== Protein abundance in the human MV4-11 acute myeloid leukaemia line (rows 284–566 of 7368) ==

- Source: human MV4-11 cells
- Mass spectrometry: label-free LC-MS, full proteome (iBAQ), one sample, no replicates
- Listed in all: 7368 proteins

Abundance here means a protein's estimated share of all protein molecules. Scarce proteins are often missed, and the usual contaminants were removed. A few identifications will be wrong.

rank,symbol,protein id,description,amount (ppm)
284,ATP5ME,P56385,"ATP synthase F(0) complex subunit e, mitochondrial",730
285,PDCD5,O14737,Programmed cell death protein 5,730
286,COX4I1,P13073,"Cytochrome c oxidase subunit 4 isoform 1, mitochondrial",730
287,CAP1,Q01518,Adenylyl cyclase-associated protein 1,730
288,RNH1,P13489,Ribonuclease inhibitor,730
289,PHB1,P35232,Prohibitin 1,720
290,SLIRP,Q9GZT3,"SRA stem-loop-interacting RNA-binding protein, mitochondrial",720
291,MYDGF,Q969H8,Myeloid-derived growth factor,720
292,PRDX3,P30048,"Thioredoxin-dependent peroxide reductase, mitochondrial",720
293,RAB11B,Q15907,Ras-related protein Rab-11B,720
294,DARS1,P14868,"Aspartate--tRNA ligase, cytoplasmic",720
295,SNRPA1,P09661,U2 small nuclear ribonucleoprotein A',720
296,CHI3L1,P36222,Chitinase-3-like protein 1,720
297,RPS5,P46782,Small ribosomal subunit protein uS7,710
298,ASS1,P00966,Argininosuccinate synthase,710
299,DDX39B,Q13838,Spliceosome RNA helicase DDX39B,710
300,PPA1,Q15181,Inorganic pyrophosphatase,710
301,DBNL,Q9UJU6,Drebrin-like protein,710
302,MYH9,P35579,Myosin-9,710
303,PRDX6,P30041,Peroxiredoxin-6,710
304,CAPZA1,P52907,F-actin-capping protein subunit alpha-1,700
305,RPL10,P27635,Large ribosomal subunit protein uL16,700
306,EIF1AX,P47813,"Eukaryotic translation initiation factor 1A, X-chromosomal",700
307,SRSF2,Q01130,Serine/arginine-rich splicing factor 2,700
308,SET,Q01105,Protein SET,690
309,HNRNPM,P52272,Heterogeneous nuclear ribonucleoprotein M,690
310,PAK2,Q13177,Serine/threonine-protein kinase PAK 2,690
311,RPS15,P62841,Small ribosomal subunit protein uS19,690
312,ACOT7,O00154,Cytosolic acyl coenzyme A thioester hydrolase,680
313,GANAB,Q14697,Neutral alpha-glucosidase AB,680
314,GSTO1,P78417,Glutathione S-transferase omega-1,680
315,GRB2,P62993,Growth factor receptor-bound protein 2,670
316,AARS1,P49588,"Alanine--tRNA ligase, cytoplasmic",670
317,MTHFD1,P11586,"C-1-tetrahydrofolate synthase, cytoplasmic",670
318,H1-2,P16403,Histone H1.2,670
319,KHDRBS1,Q07666,"KH domain-containing, RNA-binding, signal transduction-associated protein 1",660
320,RAB1A,P62820,Ras-related protein Rab-1A,660
321,NDUFB4,O95168,NADH dehydrogenase [ubiquinone] 1 beta subcomplex subunit 4,660
322,YARS1,P54577,"Tyrosine--tRNA ligase, cytoplasmic",650
323,HNRNPR,O43390,Heterogeneous nuclear ribonucleoprotein R,650
324,TMA7,Q9Y2S6,Translation machinery-associated protein 7,640
325,PSMB1,P20618,Proteasome subunit beta type-1,640
326,ATP1A1,P05023,Sodium/potassium-transporting ATPase subunit alpha-1,640
327,PDIA4,P13667,Protein disulfide-isomerase A4,630
328,UBE2M,P61081,NEDD8-conjugating enzyme Ubc12,630
329,TARS1,P26639,"Threonine--tRNA ligase 1, cytoplasmic",630
330,SLC25A11,Q02978,Mitochondrial 2-oxoglutarate/malate carrier protein,630
331,PARK7,Q99497,Parkinson disease protein 7,630
332,HCLS1,P14317,Hematopoietic lineage cell-specific protein,630
333,SND1,Q7KZF4,Staphylococcal nuclease domain-containing protein 1,620
334,UBE2L3,P68036,Ubiquitin-conjugating enzyme E2 L3,620
335,PSMB2,P49721,Proteasome subunit beta type-2,620
336,RPS26/RPS26P11,P62854,Small ribosomal subunit protein eS26,620
337,SRSF7,Q16629,Serine/arginine-rich splicing factor 7,620
338,FLNA,P21333,Filamin-A,620
339,HNRNPH1,P31943,Heterogeneous nuclear ribonucleoprotein H,620
340,ELAVL1,Q15717,ELAV-like protein 1,620
341,CLNS1A,P54105,Methylosome subunit pICln,620
342,DDT/DDTL,P30046,D-dopachrome decarboxylase,610
343,TLN1,Q9Y490,Talin-1,610
344,DDX5,P17844,Probable ATP-dependent RNA helicase DDX5,610
345,ITGB2,P05107,Integrin beta-2,600
346,MYL12A/MYL12B/MYL9,P19105,Myosin regulatory light chain 12A,600
347,BSG,P35613,Basigin,600
348,PABPC1/PABPC3,P11940,Polyadenylate-binding protein 1,600
349,MPDU1,O75352,Mannose-P-dolichol utilization defect 1 protein,600
350,RPL17,P18621,Large ribosomal subunit protein uL22,600
351,EIF3L,Q9Y262,Eukaryotic translation initiation factor 3 subunit L,600
352,CMPK1,P30085,UMP-CMP kinase,590
353,SSBP1,Q04837,"Single-stranded DNA-binding protein, mitochondrial",590
354,LMNB1,P20700,Lamin-B1,590
355,ETFB,P38117,Electron transfer flavoprotein subunit beta,590
356,EIF2S2,P20042,Eukaryotic translation initiation factor 2 subunit 2,590
357,TMSB10,P63313,Thymosin beta-10,580
358,LMNA,P02545,Prelamin-A/C,580
359,ANP32E,Q9BTT0,Acidic leucine-rich nuclear phosphoprotein 32 family member E,580
360,PYCARD,Q9ULZ3,Apoptosis-associated speck-like protein containing a CARD,580
361,SNRPD1,P62314,Small nuclear ribonucleoprotein Sm D1,580
362,VDAC3,Q9Y277,Non-selective voltage-gated ion channel VDAC3,570
363,ACLY,P53396,ATP-citrate synthase,570
364,AKR7A2,O43488,Aflatoxin B1 aldehyde reductase member 2,570
365,CALR,P27797,Calreticulin,570
366,SEC61B,P60468,Protein transport protein Sec61 subunit beta,560
367,PRDX5,P30044,"Peroxiredoxin-5, mitochondrial",560
368,EPRS1,P07814,Bifunctional glutamate/proline--tRNA ligase,560
369,CLTC,Q00610,Clathrin heavy chain 1,560
370,EIF3A,Q14152,Eukaryotic translation initiation factor 3 subunit A,560
371,UQCRC2,P22695,"Cytochrome b-c1 complex subunit 2, mitochondrial",560
372,EIF2S1,P05198,Eukaryotic translation initiation factor 2 subunit 1,560
373,PFDN2,Q9UHV9,Prefoldin subunit 2,560
374,PSMA7,O14818,Proteasome subunit alpha type-7,550
375,PNP,P00491,Purine nucleoside phosphorylase,550
376,DLD,P09622,"Dihydrolipoyl dehydrogenase, mitochondrial",550
377,VCP,P55072,Transitional endoplasmic reticulum ATPase,550
378,SEPTIN7,Q16181,Septin-7,550
379,VAMP8,Q9BV40,Vesicle-associated membrane protein 8,550
380,NUDC,Q9Y266,Nuclear migration protein nudC,550
381,PSMB5,P28074,Proteasome subunit beta type-5,540
382,HADHA,P40939,"Trifunctional enzyme subunit alpha, mitochondrial",540
383,SYNGR2,O43760,Synaptogyrin-2,540
384,GARS1,P41250,Glycine--tRNA ligase,540
385,RAP1B,P61224,Ras-related protein Rap-1b,530
386,ATP5F1C,P36542,"ATP synthase F(1) complex subunit gamma, mitochondrial",530
387,TXNDC17,Q9BRA2,Thioredoxin domain-containing protein 17,530
388,EDF1,O60869,Endothelial differentiation-related factor 1,530
389,MDH1,P40925,"Malate dehydrogenase, cytoplasmic",530
390,ECI1,P42126,"Enoyl-CoA delta isomerase 1, mitochondrial",530
391,EIF3E,P60228,Eukaryotic translation initiation factor 3 subunit E,530
392,BUB3,O43684,Mitotic checkpoint protein BUB3,520
393,EIF3F,O00303,Eukaryotic translation initiation factor 3 subunit F,520
394,NUTF2,P61970,Nuclear transport factor 2,520
395,PDAP1,Q13442,28 kDa heat- and acid-stable phosphoprotein,520
396,MCM7,P33993,DNA replication licensing factor MCM7,520
397,DUT,P33316,"Deoxyuridine 5'-triphosphate nucleotidohydrolase, mitochondrial",520
398,CSTB,P04080,Cystatin-B,520
399,ATP5F1D,P30049,"ATP synthase F(1) complex subunit delta, mitochondrial",520
400,PSMB6,P28072,Proteasome subunit beta type-6,520
401,PRKDC,P78527,DNA-dependent protein kinase catalytic subunit,510
402,ARPC2,O15144,Actin-related protein 2/3 complex subunit 2,510
403,ETFA,P13804,"Electron transfer flavoprotein subunit alpha, mitochondrial",510
404,PTGES3,Q15185,Prostaglandin E synthase 3,510
405,SNRPB/SNRPN,P14678,Small nuclear ribonucleoprotein-associated proteins B and B',510
406,PDLIM1,O00151,PDZ and LIM domain protein 1,510
407,YWHAH,Q04917,14-3-3 protein eta,510
408,ZYX,Q15942,Zyxin,510
409,SLC3A2,P08195,Amino acid transporter heavy chain SLC3A2,510
410,HSPA4,P34932,Heat shock 70 kDa protein 4,500
411,RPS24,P62847,Small ribosomal subunit protein eS24,500
412,TMED10,P49755,Transmembrane emp24 domain-containing protein 10,500
413,CACYBP,Q9HB71,Calcyclin-binding protein,500
414,GNB1,P62873,Guanine nucleotide-binding protein G(I)/G(S)/G(T) subunit beta-1,500
415,NARS1,O43776,"Asparagine--tRNA ligase, cytoplasmic",500
416,EEF1B2,P24534,Elongation factor 1-beta,500
417,DPYSL2,Q16555,Dihydropyrimidinase-related protein 2,500
418,PSMC6,P62333,26S proteasome regulatory subunit 10B,500
419,SNU13,P55769,NHP2-like protein 1,500
420,HSPA1A,P08107,Heat shock 70 kDa protein 1A/1B,500
421,GNAI2,P04899,Guanine nucleotide-binding protein G(i) subunit alpha-2,500
422,ATP5PB,P24539,"ATP synthase peripheral stalk subunit b, mitochondrial",500
423,DECR1,Q16698,"2,4-dienoyl-CoA reductase [(3E)-enoyl-CoA-producing], mitochondrial",490
424,HSP90AA4P,Q58FG1,Putative heat shock protein HSP 90-alpha A4,490
425,RAB14,P61106,Ras-related protein Rab-14,490
426,SEC61A1,P61619,Protein transport protein Sec61 subunit alpha isoform 1,490
427,PFDN1,O60925,Prefoldin subunit 1,490
428,PLIN3,O60664,Perilipin-3,490
429,TIMM9,Q9Y5J7,Mitochondrial import inner membrane translocase subunit Tim9,490
430,BID,P55957,BH3-interacting domain death agonist,480
431,RPS7,P62081,Small ribosomal subunit protein eS7,480
432,FDPS,P14324,Farnesyl pyrophosphate synthase,480
433,NOP10,Q9NPE3,H/ACA ribonucleoprotein complex subunit 3,480
434,PARP1,P09874,Poly [ADP-ribose] polymerase 1,480
435,HADHB,P55084,"Trifunctional enzyme subunit beta, mitochondrial",480
436,SRP9,P49458,Signal recognition particle 9 kDa protein,480
437,CYB5R3,P00387,NADH-cytochrome b5 reductase 3,480
438,MRPL12,B4DLN1,,480
439,PSME1,Q06323,Proteasome activator complex subunit 1,480
440,PSMB4,P28070,Proteasome subunit beta type-4,480
441,TRAP1,Q12931,"Heat shock protein 75 kDa, mitochondrial",470
442,TOMM40,O96008,Mitochondrial import receptor subunit TOM40 homolog,470
443,GART,P22102,Trifunctional purine biosynthetic protein adenosine-3,470
444,ILF3,Q12906,Interleukin enhancer-binding factor 3,470
445,GNG5,P63218,Guanine nucleotide-binding protein G(I)/G(S)/G(O) subunit gamma-5,470
446,U2AF1/U2AF1L4,Q01081,Splicing factor U2AF 35 kDa subunit,460
447,FUBP1,Q96AE4,Far upstream element-binding protein 1,460
448,SRM,P19623,Spermidine synthase,460
449,PDIA6,Q15084,Protein disulfide-isomerase A6,460
450,PRPF19,Q9UMS4,Pre-mRNA-processing factor 19,460
451,TARDBP,Q13148,TAR DNA-binding protein 43,460
452,GLUD1,P00367,"Glutamate dehydrogenase 1, mitochondrial",450
453,HNRNPAB,Q99729,Heterogeneous nuclear ribonucleoprotein A/B,450
454,UBE2D3/UBE2D2,P61077,Ubiquitin-conjugating enzyme E2 D3,450
455,EIF3I,Q13347,Eukaryotic translation initiation factor 3 subunit I,450
456,SUMO1,P63165,Small ubiquitin-related modifier 1,450
457,SRPRB,Q9Y5M8,Signal recognition particle receptor subunit beta,450
458,IDH1,O75874,Isocitrate dehydrogenase [NADP] cytoplasmic,450
459,TRA2B,P62995,Transformer-2 protein homolog beta,450
460,HNRNPA0,Q13151,Heterogeneous nuclear ribonucleoprotein A0,450
461,PSPC1,Q8WXF1,Paraspeckle component 1,450
462,NAA50,Q9GZZ1,N-alpha-acetyltransferase 50,440
463,COTL1,Q14019,Coactosin-like protein,440
464,PPP2R1A,P30153,Serine/threonine-protein phosphatase 2A 65 kDa regulatory subunit A alpha isoform,440
465,TIMM13,Q9Y5L4,Mitochondrial import inner membrane translocase subunit Tim13,440
466,SSB,P05455,Lupus La protein,440
467,DPM3,Q9P2X0,Dolichol-phosphate mannosyltransferase subunit 3,440
468,UQCRC1,P31930,"Cytochrome b-c1 complex subunit 1, mitochondrial",440
469,BCAP31,P51572,B-cell receptor-associated protein 31,440
470,EIF3C/EIF3CL,Q99613,Eukaryotic translation initiation factor 3 subunit C,430
471,GOT2,P00505,"Aspartate aminotransferase, mitochondrial",430
472,CUTA,O60888,Protein CutA,430
473,UFM1,P61960,Ubiquitin-fold modifier 1,430
474,NASP,P49321,Nuclear autoantigenic sperm protein,430
475,LRPPRC,P42704,"Leucine-rich PPR motif-containing protein, mitochondrial",420
476,UBA1,P22314,Ubiquitin-like modifier-activating enzyme 1,420
477,DDOST,P39656,Dolichyl-diphosphooligosaccharide--protein glycosyltransferase 48 kDa subunit,420
478,TMPO,P42166,"Lamina-associated polypeptide 2, isoform alpha",420
479,SAE1,Q9UBE0,SUMO-activating enzyme subunit 1,420
480,PTPN6,P29350,Tyrosine-protein phosphatase non-receptor type 6,420
481,HMGN1,P05114,Non-histone chromosomal protein HMG-14,420
482,SRP19,P09132,Signal recognition particle 19 kDa protein,410
483,LARS1,Q9P2J5,"Leucine--tRNA ligase, cytoplasmic",410
484,PFDN6,O15212,Prefoldin subunit 6,410
485,COX5A,P20674,"Cytochrome c oxidase subunit 5A, mitochondrial",410
486,LACTB2,Q53H82,Endoribonuclease LACTB2,410
487,COQ6,Q9Y2Z9,"Ubiquinone biosynthesis monooxygenase COQ6, mitochondrial",410
488,FKBP4,Q02790,Peptidyl-prolyl cis-trans isomerase FKBP4,410
489,HNRNPF,P52597,Heterogeneous nuclear ribonucleoprotein F,410
490,SH3BGRL,O75368,Adapter SH3BGRL,410
491,EIF4B,P23588,Eukaryotic translation initiation factor 4B,410
492,SPCS3,P61009,Signal peptidase complex subunit 3,410
493,PSMC2,P35998,26S proteasome regulatory subunit 7,410
494,UBE2R2,Q712K3,Ubiquitin-conjugating enzyme E2 R2,410
495,LAP3,P28838,Cytosol aminopeptidase,410
496,FH,P07954,"Fumarate hydratase, mitochondrial",400
497,ACOT13,Q9NPJ3,Acyl-coenzyme A thioesterase 13,400
498,UBE2V2,Q15819,Ubiquitin-conjugating enzyme E2 variant 2,400
499,RAD23B,P54727,UV excision repair protein RAD23 homolog B,400
500,API5,Q9BZZ5,Apoptosis inhibitor 5,400
501,ANXA11,P50995,Annexin A11,400
502,YBX1,P67809,Y-box-binding protein 1,400
503,SDHA,P31040,"Succinate dehydrogenase [ubiquinone] flavoprotein subunit, mitochondrial",400
504,SPCS2,Q15005,Signal peptidase complex subunit 2,400
505,DHX9,Q08211,ATP-dependent RNA helicase A,400
506,DCXR,Q7Z4W1,L-xylulose reductase,400
507,ATIC,P31939,Bifunctional purine biosynthesis protein ATIC,400
508,EIF6,P56537,Eukaryotic translation initiation factor 6,400
509,PDCD4,Q53EL6,Programmed cell death protein 4,400
510,ACADM,P11310,"Medium-chain specific acyl-CoA dehydrogenase, mitochondrial",400
511,ANXA6,E5RK69,Annexin,390
512,RER1,O15258,Protein RER1,390
513,FASN,P49327,Fatty acid synthase,390
514,GSTK1,Q9Y2Q3,Glutathione S-transferase kappa 1,390
515,DHX15,O43143,ATP-dependent RNA helicase DHX15,390
516,BACC1,Q8IXM2,BPTF-associated chromatin complex component 1,390
517,RPS29,P62273,Small ribosomal subunit protein uS14,390
518,NEDD8,Q15843,Ubiquitin-like protein NEDD8,380
519,CTSZ,Q9UBR2,Cathepsin Z,380
520,SRSF1,Q07955,Serine/arginine-rich splicing factor 1,380
521,ACTN4,O43707,Alpha-actinin-4,380
522,ALYREF,Q86V81,THO complex subunit 4,380
523,CALM2,E7EMB3,Calmodulin,380
524,ITGAL,P20701,Integrin alpha-L,380
525,RBM14,Q96PK6,RNA-binding protein 14,380
526,SEPTIN2,Q15019,Septin-2,380
527,TXNDC12,O95881,Thioredoxin domain-containing protein 12,380
528,SNRPB2,P08579,U2 small nuclear ribonucleoprotein B'',380
529,TRIR,Q9BQ61,Telomerase RNA component interacting RNase,380
530,NNT,Q13423,"NAD(P) transhydrogenase, mitochondrial",380
531,SUPT16H,Q9Y5B9,FACT complex subunit SPT16,380
532,ERLIN2,O94905,Erlin-2,370
533,RAB2A,P61019,Ras-related protein Rab-2A,370
534,MBNL1,Q9NR56,Muscleblind-like protein 1,370
535,VARS1,P26640,Valine--tRNA ligase,370
536,NUDT5,Q9UKK9,ADP-sugar pyrophosphatase,370
537,PDCD6IP,Q8WUM4,Programmed cell death 6-interacting protein,370
538,SNX3,O60493,Sorting nexin-3,370
539,TMEM205,Q6UW68,Transmembrane protein 205,370
540,ACTL6A,O96019,Actin-like protein 6A,370
541,TMCO1,Q9UM00,Calcium load-activated calcium channel,370
542,F5H0B0,F5H0B0,,370
543,RPL9,P32969,Large ribosomal subunit protein uL6,370
544,LMNB2,Q03252,Lamin-B2,370
545,SGTA,O43765,Small glutamine-rich tetratricopeptide repeat-containing protein alpha,370
546,EZR,P15311,Ezrin,370
547,PPP1R7,Q15435,Protein phosphatase 1 regulatory subunit 7,360
548,ACO2,Q99798,"Aconitate hydratase, mitochondrial",360
549,EIF4E,P06730,Eukaryotic translation initiation factor 4E,360
550,NDUFB10,O96000,NADH dehydrogenase [ubiquinone] 1 beta subcomplex subunit 10,360
551,IARS1,P41252,"Isoleucine--tRNA ligase, cytoplasmic",360
552,MAPRE1,Q15691,Microtubule-associated protein RP/EB family member 1,360
553,NDUFA4,O00483,Cytochrome c oxidase subunit NDUFA4,360
554,PPM1G,O15355,Protein phosphatase 1G,360
555,BLVRB,P30043,Flavin reductase (NADPH),360
556,NDUFS6,O75380,"NADH dehydrogenase [ubiquinone] iron-sulfur protein 6, mitochondrial",360
557,SNRNP70,P08621,U1 small nuclear ribonucleoprotein 70 kDa,360
558,RBMX,P38159,"RNA-binding motif protein, X chromosome",350
559,MAGOH/MAGOHB,P61326,Protein mago nashi homolog,350
560,LAMP1,P11279,Lysosome-associated membrane glycoprotein 1,350
561,CHRAC1,Q9NRG0,Chromatin accessibility complex protein 1,350
562,ATP1B3,P54709,Sodium/potassium-transporting ATPase subunit beta-3,350
563,DDX17,Q92841,Probable ATP-dependent RNA helicase DDX17,350
564,RBX1,P62877,E3 ubiquitin-protein ligase RBX1,350
565,GLOD4,Q9HC38,Glyoxalase domain-containing protein 4,350
566,TOP1,P11387,DNA topoisomerase 1,350